**OSJNBa0014K14.21 protein (Os04g0505200), Oryza sativa**

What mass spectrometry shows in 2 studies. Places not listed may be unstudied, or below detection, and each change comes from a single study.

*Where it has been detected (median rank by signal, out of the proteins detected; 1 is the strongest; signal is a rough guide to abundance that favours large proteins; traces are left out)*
  shoot [#560 of 4300 (1 study)]
  shoot (Oryza sativa with Rhizoctonia solani) [#590 of 4300 (1 study)]
  seedling [#1300 of 4200 (1 study)]

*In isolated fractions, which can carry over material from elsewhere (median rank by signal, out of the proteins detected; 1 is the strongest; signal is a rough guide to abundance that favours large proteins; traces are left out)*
  shoot, extracellular vesicles (Oryza sativa with Rhizoctonia solani) [#840 of 3300 (1 study)]
  shoot, extracellular vesicles [#1200 of 3900 (1 study)]